# Splicing factor 3B subunit 3 (SF3B3), Felis catus

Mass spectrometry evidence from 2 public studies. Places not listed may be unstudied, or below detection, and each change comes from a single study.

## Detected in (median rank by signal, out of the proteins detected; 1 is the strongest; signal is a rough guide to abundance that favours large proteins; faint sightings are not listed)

- renal cortex [rank 900 of 2600 (1 study)]
- renal medulla [rank 890 of 2400 (1 study)]
- oocytes [rank 1400 of 3200 (1 study)]